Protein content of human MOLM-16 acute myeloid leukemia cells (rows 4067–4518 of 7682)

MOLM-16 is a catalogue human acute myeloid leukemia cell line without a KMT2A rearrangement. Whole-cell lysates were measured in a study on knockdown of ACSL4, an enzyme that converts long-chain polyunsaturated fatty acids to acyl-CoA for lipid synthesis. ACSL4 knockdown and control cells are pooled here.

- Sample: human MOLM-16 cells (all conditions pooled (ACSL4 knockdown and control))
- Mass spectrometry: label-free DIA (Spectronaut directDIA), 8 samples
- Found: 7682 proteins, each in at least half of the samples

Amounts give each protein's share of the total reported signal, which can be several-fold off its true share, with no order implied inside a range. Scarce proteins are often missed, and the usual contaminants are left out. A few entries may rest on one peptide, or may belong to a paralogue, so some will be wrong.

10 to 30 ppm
- AP2-associated protein kinase 1 (AAK1)
- Mitochondrial potassium channel ATP-binding subunit (ABCB8)
- Activator of basal transcription 1 (ABT1)
- Arf-GAP with coiled-coil, ANK repeat and PH domain-containing protein 2 (ACAP2)
- Long-chain-fatty-acid--CoA ligase 1 (ACSL1)
- Beta-centractin (ACTR1B)
- Actin-related protein 8 (ACTR8)
- Axin interactor, dorsalization-associated protein (AIDA)
- Adenylate kinase isoenzyme 1 (AK1)
- A-kinase anchor protein 1, mitochondrial (AKAP1)
- A-kinase anchor protein 9 (AKAP9)
- GDP-Man:Man(3)GlcNAc(2)-PP-Dol alpha-1,2-mannosyltransferase (ALG11)
- Alpha-1,3/1,6-mannosyltransferase ALG2 (ALG2)
- Dol-P-Man:Man(5)GlcNAc(2)-PP-Dol alpha-1,3-mannosyltransferase (ALG3)
- Alpha-ketoglutarate-dependent dioxygenase alkB homolog 3 (ALKBH3)
- AMP deaminase 3 (AMPD3)
- Ankyrin repeat and EF-hand domain-containing protein 1 (ANKEF1)
- Ankyrin repeat and LEM domain-containing protein 2 (ANKLE2)
- Ankyrin repeat domain-containing protein 54 (ANKRD54)
- tRNA endonuclease ANKZF1 (ANKZF1)
- Annexin A13 (ANXA13)
- Amyloid beta A4 precursor protein-binding family B member 1-interacting protein (APBB1IP)
- Arfaptin-1 (ARFIP1)
- Rho GTPase-activating protein 9 (ARHGAP9)
- Rho guanine nucleotide exchange factor 7 (ARHGEF7)
- E3 ubiquitin-protein ligase ARIH1 (ARIH1)
- Activating signal cointegrator 1 complex subunit 3 (ASCC3)
- ASNSD1 upstream open reading frame protein (ASDURF)
- Argininosuccinate lyase (ASL)
- Probable bifunctional dTTP/UTP pyrophosphatase/methyltransferase protein (ASMTL)
- Arginyl-tRNA--protein transferase 1 (ATE1)
- Cyclic AMP-dependent transcription factor ATF-1 (ATF1)
- Autophagy-related protein 13 (ATG13)
- Calcium-transporting ATPase type 2C member 1 (ATP2C1)
- V-type proton ATPase 116 kDa subunit a 2 (ATP6V0A2)
- ATP synthase mitochondrial F1 complex assembly factor 1 (ATPAF1)
- Galactosylgalactosylxylosylprotein 3-beta-glucuronosyltransferase 3 (B3GAT3)
- BAG family molecular chaperone regulator 5 (BAG5)
- BCL2/adenovirus E1B 19 kDa protein-interacting protein 2 (BNIP2)
- Nucleosome-remodeling factor subunit BPTF (BPTF)
- Mitotic checkpoint serine/threonine-protein kinase BUB1 beta (BUB1B)
- UPF0711 protein C18orf21 (C18orf21)
- Protein C19orf12 (C19orf12)
- UPF0488 protein C8orf33 (C8orf33)
- Caspase-7 (CASP7)
- Protein CBFA2T3 (CBFA2T3)
- E3 ubiquitin-protein ligase Hakai (CBLL1)
- Chromobox protein homolog 2 (CBX2)
- Coiled-coil domain-containing protein 12 (CCDC12)
- Coiled-coil domain-containing protein 137 (CCDC137)
- Girdin (CCDC88A)
- Cyclin-H (CCNH)
- ADP-ribosyl cyclase/cyclic ADP-ribose hydrolase 1 (CD38)
- Cdc42 effector protein 4 (CDC42EP4)
- CDC42 small effector protein 1 (CDC42SE1)
- Cell division control protein 45 homolog (CDC45)
- Cyclin-dependent kinase 19 (CDK19)
- CDK5 regulatory subunit-associated protein 3 (CDK5RAP3)
- Centrosomal AT-AC splicing factor (CENATAC)
- Centrosomal protein of 41 kDa (CEP41)
- Cilia- and flagella-associated protein 184 (CFAP184)
- Cilia- and flagella-associated protein 298 (CFAP298)
- Complement factor H (CFH)
- Small ribosomal subunit protein mS37 (CHCHD1)
- Coiled-coil-helix-coiled-coil-helix domain-containing protein 7 (CHCHD7)
- Chromodomain-helicase-DNA-binding protein 7 (CHD7)
- Charged multivesicular body protein 1b (CHMP1B)
- Protein Churchill (CHURC1)
- Cyclin-dependent kinases regulatory subunit 1 (CKS1B)
- CAP-Gly domain-containing linker protein 1 (CLIP1)
- Cap-specific mRNA (nucleoside-2'-O-)-methyltransferase 1 (CMTR1)
- CCR4-NOT transcription complex subunit 6-like (CNOT6L)
- Conserved oligomeric Golgi complex subunit 1 (COG1)
- Conserved oligomeric Golgi complex subunit 4 (COG4)
- Coilin (COIL)
- Cytochrome c oxidase assembly protein COX19 (COX19)
- Cytochrome c oxidase subunit 6A1, mitochondrial (COX6A1)
- CREB-regulated transcription coactivator 1 (CRTC1)
- Casein kinase I isoform delta (CSNK1D)
- Cleavage stimulation factor subunit 2 (CSTF2)
- Carboxy-terminal domain RNA polymerase II polypeptide A small phosphatase 1 (CTDSP1)
- Cytoplasmic tRNA 2-thiolation protein 2 (CTU2)
- Uncharacterized protein CXorf38 (CXorf38)
- Cytochrome P450 7B1 (CYP7B1)
- Cytohesin-2 (CYTH2)
- Death-associated protein kinase 3 (DAPK3)
- Death domain-associated protein 6 (DAXX)
- DDB1- and CUL4-associated factor 11 (DCAF11)
- DDB1- and CUL4-associated factor 16 (DCAF16)
- mRNA-decapping enzyme 1A (DCP1A)
- Dynactin subunit 5 (DCTN5)
- Putative hydrolase DDAH2 (DDAH2)
- DENN domain-containing protein 4B (DENND4B)
- DENN domain-containing protein 4C (DENND4C)
- Dehydrodolichyl diphosphate synthase complex subunit DHDDS (DHDDS)
- Deoxyhypusine synthase (DHPS)
- Dehydrogenase/reductase SDR family member 1 (DHRS1)
- DnaJ homolog subfamily C member 16 (DNAJC16)
- DNA (cytosine-5)-methyltransferase 3A (DNMT3A)
- Protein DPCD (DPCD)
- tRNA-dihydrouridine(20) synthase [NAD(P)+]-like (DUS2)
- RNA/RNP complex-1-interacting phosphatase (DUSP11)
- Dual specificity protein phosphatase 3 (DUSP3)
- Dynein light chain 2, cytoplasmic (DYNLL2)
- Transcription factor E2F3 (E2F3)
- Transcription factor COE3 (EBF3)
- Eukaryotic translation initiation factor 4E type 2 (EIF4E2)
- Elongator complex protein 6 (ELP6)
- ETS domain-containing transcription factor ERF (ERF)
- Transcriptional regulator ERG (ERG)
- Endoplasmic reticulum-Golgi intermediate compartment protein 2 (ERGIC2)
- Glutamate-rich protein 1 (ERICH1)
- Ethanolamine kinase 1 (ETNK1)
- Coagulation factor XIII A chain (F13A1)
- Proteinase-activated receptor 4 (F2RL3)
- Coagulation factor IX (F9)
- Protein FAM118A (FAM118A)
- Protein FAM133B (FAM133B)
- Protein FAM3C (FAM3C)
- Protein FAM76B (FAM76B)
- Protein FAM8A1 (FAM8A1)
- Protein FAM91A1 (FAM91A1)
- F-box/LRR-repeat protein 18 (FBXL18)
- IgG receptor FcRn large subunit p51 (FCGRT)
- Fermitin family homolog 1 (FERMT1)
- FGFR1 oncogene partner 2 (FGFR1OP2)
- Acidic fibroblast growth factor intracellular-binding protein (FIBP)
- Flt3-interacting zinc finger protein 1 (FIZ1)
- Friend leukemia integration 1 transcription factor (FLI1)
- Filamin-C (FLNC)
- Formin-binding protein 4 (FNBP4)
- Forkhead box protein P1 (FOXP1)
- Protein FRA10AC1 (FRA10AC1)
- Protein furry homolog-like (FRYL)
- Ferritin light chain (FTL)
- Alpha-(1,6)-fucosyltransferase (FUT8)
- Lysosomal alpha-glucosidase (GAA)
- Cyclin-G-associated kinase (GAK)
- N-acetylgalactosamine-6-sulfatase (GALNS)
- Transcription factor GATA-5 (GATA5)
- ADP-ribosylation factor-binding protein GGA1 (GGA1)
- Guanine nucleotide-binding protein G(i) subunit alpha-1 (GNAI1)
- Golgi integral membrane protein 4 (GOLIM4)
- Platelet glycoprotein Ib beta chain (GP1BB)
- G patch domain-containing protein 8 (GPATCH8)
- Probable G-protein coupled receptor 162 (GPR162)
- Protein Aster-A (GRAMD1A)
- Maleylacetoacetate isomerase (GSTZ1)
- Glucoside xylosyltransferase 1 (GXYLT1)
- Histone H3.3 (H3-3A)
- GDH/6PGL endoplasmic bifunctional protein (H6PD)
- HAUS augmin-like complex subunit 2 (HAUS2)
- HAUS augmin-like complex subunit 6 (HAUS6)
- HAUS augmin-like complex subunit 8 (HAUS8)
- Histone deacetylase 3 (HDAC3)
- 5'-deoxynucleotidase HDDC2 (HDDC2)
- HEAT repeat-containing protein 5B (HEATR5B)
- Heme-binding protein 1 (HEBP1)
- E3 ubiquitin-protein ligase HERC2 (HERC2)
- Adenosine 5'-monophosphoramidase HINT2 (HINT2)
- Protein HIRA (HIRA)
- HLA class I histocompatibility antigen, B alpha chain (HLA-B)
- Histone PARylation factor 1 (HPF1)
- BLOC-2 complex member HPS6 (HPS6)
- Heat shock 70 kDa protein 13 (HSPA13)
- Huntingtin (HTT)
- Interferon-induced helicase C domain-containing protein 1 (IFIH1)
- Interleukin-18 (IL18)
- Protein IMPACT (IMPACT)
- Inverted formin-2 (INF2)
- Inhibitor of growth protein 5 (ING5)
- INO80 complex subunit C (INO80C)
- Integrator complex subunit 6 (INTS6)
- Inositol 1,4,5-triphosphate receptor associated 2 (IRAG2)
- Immunity-related GTPase family Q protein (IRGQ)
- Insulin receptor substrate 2 (IRS2)
- Iron-sulfur cluster assembly 1 homolog, mitochondrial (ISCA1)
- E3 ubiquitin-protein ligase Itchy homolog (ITCH)
- Lysine-specific histone demethylase 2 (KDM1B)
- Lysine-specific demethylase 2B (KDM2B)
- Lysine-specific demethylase 4A (KDM4A)
- 3-ketodihydrosphingosine reductase (KDSR)
- Alpha-ketoglutarate dehydrogenase component 4 (KGD4)
- Kinesin-like protein KIF23 (KIF23)
- Krueppel-like factor 1 (KLF1)
- Lysine-rich nucleolar protein 1 (KNOP1)
- GTPase KRas (KRAS)
- Krev interaction trapped protein 1 (KRIT1)
- Kinase suppressor of Ras 1 (KSR1)
- Lethal(3)malignant brain tumor-like protein 2 (L3MBTL2)
- Ragulator complex protein LAMTOR1 (LAMTOR1)
- LEM domain-containing protein 2 (LEMD2)
- LIM domain-containing protein 2 (LIMD2)
- Limb region 1 protein homolog (LMBR1)
- Lipase maturation factor 2 (LMF2)
- Leupaxin (LPXN)
- Leucine-rich repeat and calponin homology domain-containing protein 1 (LRCH1)
- Alpha-2-macroglobulin receptor-associated protein (LRPAP1)
- Leucine-rich repeat protein 1 (LRR1)
- Volume-regulated anion channel subunit LRRC8D (LRRC8D)
- LysM and putative peptidoglycan-binding domain-containing protein 2 (LYSMD2)
- MAP kinase-activating death domain protein (MADD)
- Protein MAK16 homolog (MAK16)
- Mannosyl-oligosaccharide 1,2-alpha-mannosidase IB (MAN1A2)
- Endoplasmic reticulum mannosyl-oligosaccharide 1,2-alpha-mannosidase (MAN1B1)
- Alpha-mannosidase 2x (MAN2A2)
- Beta-mannosidase (MANBA)
- Microtubule-associated protein RP/EB family member 2 (MAPRE2)
- E3 ubiquitin-protein ligase MARCHF5 (MARCHF5)
- Mitochondrial antiviral-signaling protein (MAVS)
- Protein max (MAX)
- Mediator of RNA polymerase II transcription subunit 18 (MED18)
- Mediator of RNA polymerase II transcription subunit 19 (MED19)
- Mitochondrial fission factor (MFF)
- Lactadherin (MFGE8)
- Molybdate-anion transporter (MFSD5)
- Alpha-1,3-mannosyl-glycoprotein 2-beta-N-acetylglucosaminyltransferase (MGAT1)
- MICAL-like protein 2 (MICALL2)
- Mitotic deacetylase-associated SANT domain protein (MIDEAS)
- Protein Mis18-alpha (MIS18A)
- E3 ubiquitin-protein ligase makorin-2 (MKRN2)
- Mixed lineage kinase domain-like protein (MLKL)
- Protein ENL (MLLT1)
- Motile sperm domain-containing protein 2 (MOSPD2)
- Mannose-6-phosphate isomerase (MPI)
- rRNA methyltransferase 1, mitochondrial (MRM1)
- Large ribosomal subunit protein bL32m (MRPL32)
- Large ribosomal subunit protein bL33m (MRPL33)
- Large ribosomal subunit protein mL55 (MRPL55)
- Small ribosomal subunit protein mS25 (MRPS25)
- Protein misato homolog 1 (MSTO1)
- Transcription termination factor 3, mitochondrial (MTERF3)
- Metal-response element-binding transcription factor 2 (MTF2)
- Mitochondrial ribosome-associated GTPase 2 (MTG2)
- 5-formyltetrahydrofolate cyclo-ligase (MTHFS)
- Phosphatidylinositol-3,5-bisphosphate 3-phosphatase MTMR2 (MTMR2)
- Myotrophin (MTPN)
- Methionine synthase reductase (MTRR)
- Adenine DNA glycosylase (MUTYH)
- Transcriptional activator Myb (MYB)
- Mitotic-spindle organizing protein 2B (MZT2B)
- NEDD4-binding protein 1 (N4BP1)
- NEDD4-binding protein 2-like 2 (N4BP2L2)
- N-alpha-acetyltransferase 16, NatA auxiliary subunit (NAA16)
- N-alpha-acetyltransferase 20 (NAA20)
- N-alpha-acetyltransferase 40 (NAA40)
- NGFI-A-binding protein 2 (NAB2)
- Probable N-acetyltransferase 14 (NAT14)
- Neurobeachin-like protein 2 (NBEAL2)
- Neutral cholesterol ester hydrolase 1 (NCEH1)
- Protein NDRG3 (NDRG3)
- NADH dehydrogenase [ubiquinone] 1 alpha subcomplex subunit 5 (NDUFA5)
- NADH dehydrogenase [ubiquinone] 1 alpha subcomplex subunit 7 (NDUFA7)
- Nebulette (NEBL)
- Adaptin ear-binding coat-associated protein 1 (NECAP1)
- Serine/threonine-protein kinase Nek1 (NEK1)
- Neurite extension and migration factor (NEXMIF)
- NFATC2-interacting protein (NFATC2IP)
- Deaminated glutathione amidase (NIT1)
- U3 small nucleolar RNA-associated protein NOL7 (NOL7)
- NOP protein chaperone 1 (NOPCHAP1)
- Neuroplastin (NPTN)
- Cytosolic 5'-nucleotidase 3A (NT5C3A)
- Kinetochore protein Nuf2 (NUF2)
- Nuclear pore glycoprotein p62 (NUP62)
- 2-oxoglutarate and iron-dependent oxygenase domain-containing protein 3 (OGFOD3)
- Metalloendopeptidase OMA1, mitochondrial (OMA1)
- Origin recognition complex subunit 1 (ORC1)
- Origin recognition complex subunit 6 (ORC6)
- ORM1-like protein 3 (ORMDL3)
- Oxysterol-binding protein-related protein 11 (OSBPL11)
- tRNA N6-adenosine threonylcarbamoyltransferase, mitochondrial (OSGEPL1)
- PABIR family member 2 (PABIR2)
- Membrane progestin receptor alpha (PAQR7)
- POZ-, AT hook-, and zinc finger-containing protein 1 (PATZ1)
- Pre-B-cell leukemia transcription factor 2 (PBX2)
- Pre-B-cell leukemia transcription factor-interacting protein 1 (PBXIP1)
- mRNA (2'-O-methyladenosine-N(6)-)-methyltransferase (PCIF1)
- Peroxisomal membrane protein PEX16 (PEX16)
- Prefoldin subunit 4 (PFDN4)
- Pyroglutamyl-peptidase 1 (PGPEP1)
- Membrane-associated progesterone receptor component 1 (PGRMC1)
- Phosphatase and actin regulator 4 (PHACTR4)
- Phosphorylated adapter RNA export protein (PHAX)
- PHD finger protein 14 (PHF14)
- PHD and RING finger domain-containing protein 1 (PHRF1)
- Phosphatidylinositol 4,5-bisphosphate 3-kinase catalytic subunit beta isoform (PIK3CB)
- Phosphatidylinositol 4,5-bisphosphate 3-kinase catalytic subunit delta isoform (PIK3CD)
- Phosphatidylinositol 3-kinase regulatory subunit beta (PIK3R2)
- Pleckstrin homology domain-containing family O member 2 (PLEKHO2)
- Perilipin-2 (PLIN2)
- Calcium-independent phospholipase A2-gamma (PNPLA8)
- Podocalyxin (PODXL)
- DNA polymerase subunit gamma-2 (POLG2)
- DNA-directed RNA polymerases I and III subunit RPAC2 (POLR1D)
- POU domain, class 2, transcription factor 1 (POU2F1)
- Peptidyl-prolyl cis-trans isomerase E (PPIE)
- Phostensin (PPP1R18)
- Serine/threonine-protein phosphatase 2A catalytic subunit beta isoform (PPP2CB)
- Protein regulator of cytokinesis 1 (PRC1)
- PR domain zinc finger protein 10 (PRDM10)
- 5'-AMP-activated protein kinase subunit beta-1 (PRKAB1)
- Protein kinase C eta type (PRKCH/PRKCE)
- Vitamin K-dependent protein S (PROS1)
- Proline-rich protein 11 (PRR11)
- Proteasome subunit beta type-10 (PSMB10)
- Pentatricopeptide repeat-containing protein 1, mitochondrial (PTCD1)
- Phosphatidylserine synthase 1 (PTDSS1)
- Sulfhydryl oxidase 2 (QSOX2)
- R3H domain-containing protein 1 (R3HDM1)
- Ras-related protein Rab-38 (RAB38)
- Prenylated Rab acceptor protein 1 (RABAC1)
- Rab GTPase-activating protein 1 (RABGAP1)
- Rab GTPase-activating protein 1-like (RABGAP1L)
- Geranylgeranyl transferase type-2 subunit beta (RABGGTB)
- Ran-binding protein 10 (RANBP10)
- Rap guanine nucleotide exchange factor 2 (RAPGEF2)
- Retinoblastoma-associated protein (RB1)
- CapZ-interacting protein (RCSD1)
- ATP-dependent DNA helicase Q5 (RECQL5)
- Receptor expression-enhancing protein 4 (REEP4)
- DNA-binding protein RFX5 (RFX5)
- Regulatory factor X-associated protein (RFXAP)
- Regulator of G-protein signaling 10 (RGS10)
- Rab-interacting lysosomal protein (RILP)
- E3 ubiquitin-protein ligase RING1 (RING1)
- Serine/threonine-protein kinase RIO2 (RIOK2)
- Regulator of MON1-CCZ1 complex (RMC1)
- RecQ-mediated genome instability protein 2 (RMI2)
- E3 ubiquitin-protein ligase RNF114 (RNF114)
- E3 ubiquitin-protein ligase RNF168 (RNF168)
- RING finger protein 214 (RNF214)
- Ribosome production factor 2 homolog (RPF2)
- Ribonuclease P protein subunit p21 (RPP21)
- Ribosomal protein S6 kinase alpha-5 (RPS6KA5)
- Ribonucleoside-diphosphate reductase subunit M2 B (RRM2B)
- Serine/Arginine-related protein 53 (RSRC1)
- RWD domain-containing protein 4 (RWDD4)
- Myotubularin-related protein 5 (SBF1)
- Sec1 family domain-containing protein 2 (SCFD2)
- Secernin-3 (SCRN3)
- 45 kDa calcium-binding protein (SDF4)
- Selenoprotein F (SELENOF)
- Thioredoxin reductase-like selenoprotein T (SELENOT)
- Histone-lysine N-methyltransferase SETD2 (SETD2)
- SHC-transforming protein 1 (SHC1)
- Sigma non-opioid intracellular receptor 1 (SIGMAR1)
- Serine/threonine-protein kinase SIK3 (SIK3)
- NAD-dependent protein deacylase sirtuin-5, mitochondrial (SIRT5)
- SLAIN motif-containing protein 2 (SLAIN2)
- Solute carrier family 12 member 7 (SLC12A7)
- Synaptic vesicular amine transporter (SLC18A2)
- Mitochondrial ornithine transporter 1 (SLC25A15)
- Proton-coupled zinc antiporter SLC30A1 (SLC30A1)
- Acetyl-coenzyme A transporter 1 (SLC33A1)
- UDP-galactose translocator (SLC35A2)
- UDP-N-acetylglucosamine transporter (SLC35A3)
- Solute carrier family 35 member E1 (SLC35E1)
- Solute carrier family 35 member F2 (SLC35F2)
- Sodium-coupled neutral amino acid symporter 2 (SLC38A2)
- Ferroportin (SLC40A1)
- Heme transporter HRG1 (SLC48A1)
- Sodium-dependent neutral amino acid transporter B(0)AT1 (SLC6A19)
- High affinity cationic amino acid transporter 1 (SLC7A1)
- Pre-mRNA-splicing factor SLU7 (SLU7)
- Nonsense-mediated mRNA decay factor SMG7 (SMG7)
- Nonsense-mediated mRNA decay factor SMG9 (SMG9)
- Beta-2-syntrophin (SNTB2)
- Sterol O-acyltransferase 1 (SOAT1)
- Suppressor of tumorigenicity 7 protein (ST7)
- Signal transducing adapter molecule 1 (STAM)
- SCL-interrupting locus protein (STIL)
- E3 ubiquitin-protein ligase CHIP (STUB1)
- Sin3 histone deacetylase corepressor complex component SDS3 (SUDS3)
- Sulfotransferase 1A1 (SULT1A1)
- Formylglycine-generating enzyme (SUMF1)
- SUN domain-containing protein 2 (SUN2)
- Surfeit locus protein 2 (SURF2)
- Synapse-associated protein 1 (SYAP1)
- Nesprin-2 (SYNE2)
- Protein SYS1 homolog (SYS1)
- E3 ubiquitin-protein ligase synoviolin (SYVN1)
- Transcription initiation factor TFIID subunit 9 (TAF9)
- Protein TASOR (TASOR)
- TBC1 domain family member 10B (TBC1D10B)
- TBC1 domain family member 23 (TBC1D23)
- TBC1 domain family member 9B (TBC1D9B)
- TATA-box-binding protein (TBP)
- TRPM8 channel-associated factor 1 (TCAF1)
- Tudor and KH domain-containing protein (TDRKH)
- Testis-expressed protein 2 (TEX2)
- Trimethylguanosine synthase (TGS1)
- Mitochondrial import inner membrane translocase subunit Tim21 (TIMM21)
- Serine/threonine-protein kinase tousled-like 2 (TLK2)
- Transmembrane protein 115 (TMEM115)
- Transmembrane protein 41A (TMEM41A)
- Transmembrane protein with metallophosphoesterase domain (TMPPE)
- Tumor necrosis factor alpha-induced protein 8-like protein 2 (TNFAIP8L2)
- DNA topoisomerase 3-alpha (TOP3A)
- Torsin-1A-interacting protein 2 (TOR1AIP2)
- TOX high mobility group box family member 4 (TOX4)
- Tumor protein p63-regulated gene 1-like protein (TPRG1L)
- TRAF-type zinc finger domain-containing protein 1 (TRAFD1)
- Trafficking protein particle complex subunit 11 (TRAPPC11)
- Triple functional domain protein (TRIO)
- TRIO and F-actin-binding protein (TRIOBP)
- Cdc42-interacting protein 4 (TRIP10)
- tRNA (guanine(37)-N(1))-methyltransferase (TRMT5)
- TSC22 domain family protein 4 (TSC22D4)
- tRNA-splicing endonuclease subunit Sen15 (TSEN15)
- Translocator protein (TSPO)
- Pre-rRNA-processing protein TSR2 homolog (TSR2)
- Tubulin alpha chain-like 3 (TUBAL3)
- Terminal uridylyltransferase 4 (TUT4)
- Thioredoxin-like protein 4A (TXNL4A)
- Ubiquitin-like modifier-activating enzyme 7 (UBA7)
- Ubiquitin-conjugating enzyme E2 D2 (UBE2D2)
- Ubiquitin-conjugating enzyme E2 D4 (UBE2D4)
- Ubiquitin-conjugating enzyme E2 Q1 (UBE2Q1)
- E3 ubiquitin-protein ligase UBR2 (UBR2)
- Uridine-cytidine kinase 1 (UCK1)
- Uracil phosphoribosyltransferase homolog (UPRT)
- Upstream stimulatory factor 1 (USF1)
- Ubiquitin carboxyl-terminal hydrolase 36 (USP36)
- Vesicle-associated membrane protein 3 (VAMP3)
- Guanine nucleotide exchange factor VAV3 (VAV3)
- Intermembrane lipid transfer protein VPS13A (VPS13A)
- Intermembrane lipid transfer protein VPS13D (VPS13D)
- Vam6/Vps39-like protein (VPS39)
- WD repeat and FYVE domain-containing protein 1 (WDFY1)
- WD repeat-containing protein 37 (WDR37)
- WD repeat-containing protein 89 (WDR89)
- WD repeat-containing protein 91 (WDR91)
- Serine/threonine-protein kinase WNK2 (WNK2)
- Telomerase Cajal body protein 1 (WRAP53)
- Pre-mRNA-splicing regulator WTAP (WTAP)
- Xaa-Pro aminopeptidase 3 (XPNPEP3)
- Xyloside xylosyltransferase 1 (XXYLT1)
- YEATS domain-containing protein 2 (YEATS2)
- 3'-5' RNA helicase YTHDC2 (YTHDC2)
- Zinc finger CCCH domain-containing protein 7B (ZC3H7B)
- Zinc finger CCCH domain-containing protein 8 (ZC3H8)
- AN1-type zinc finger protein 6 (ZFAND6)
- Zinc finger TRAF-type-containing protein 1 (ZFTRAF1)
- Zinc finger protein 609 (ZNF609)
- Zinc finger protein 654 (ZNF654)
- Zinc finger protein 668 (ZNF668)
- Zinc finger protein 687 (ZNF687)
- Zinc finger protein 708 (ZNF708)
- Zinc finger protein 823 (ZNF823)
- Zinc-regulated GTPase metalloprotein activator 1B (ZNG1B)
- Zinc finger ZZ-type and EF-hand domain-containing protein 1 (ZZEF1)